## PE 37:2

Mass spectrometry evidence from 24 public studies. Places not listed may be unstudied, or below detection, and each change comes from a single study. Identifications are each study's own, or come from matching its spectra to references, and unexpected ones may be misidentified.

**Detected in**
* blood plasma (Homo sapiens)	3 studies
* kidney (Mus musculus)	3 studies
* skeletal muscle (Mus musculus)	3 studies
* liver (Mus musculus)	3 studies
* sciatic nerve (Mus musculus)	2 studies
* eggs (Aedes albopictus)	1 study
* Huh7 cells (Homo sapiens)	1 study
* Huh-7 Lok cells (Homo sapiens)	1 study
* skeletal muscle (Homo sapiens)	1 study
* muscle (Homo sapiens)	1 study
* prostate (Homo sapiens)	1 study
* 22Rv1 cells (Homo sapiens)	1 study
* umbilical cord blood plasma (Homo sapiens)	1 study
* cord blood plasma (Homo sapiens)	1 study
* frontal cortex (Homo sapiens)	1 study
* Hep3B cells (Homo sapiens)	1 study
* brown adipose tissue (Mus musculus)	1 study
* ear skin (Mus musculus)	1 study
* small intestine (Mus musculus)	1 study
* white adipose tissue (Mus musculus)	1 study
* blood plasma (Mus musculus)	1 study
* retina (Mus musculus)	1 study
* dorsal root ganglion (Mus musculus)	1 study
* epididymal adipose tissue (Mus musculus)	1 study
* cecum (Mus musculus)	1 study
* cecum (Mus musculus with Bacteroides thetaiotaomicron)	1 study
* mPDAC1 cells (Mus musculus)	1 study
* pancreatic cancer cells (Mus musculus)	1 study
* distal colon (Rattus norvegicus)	1 study
* colon (Rattus norvegicus)	1 study
* intestinal neoplasm (Rattus norvegicus)	1 study

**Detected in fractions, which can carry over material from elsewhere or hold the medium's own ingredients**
* frontal cortex, extracellular vesicles (Homo sapiens)	1 study
* gastrocnemius muscle, mitochondria (Rattus norvegicus)	1 study

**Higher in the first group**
* skeletal muscle of 8-10 week old male C57BL/6J mice | Fads2 knockout vs wild type | 1.9× (n=3)

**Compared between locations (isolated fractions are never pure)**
* Homo sapiens | cord blood vs first trimester maternal plasma | 1.5× lower (n=44)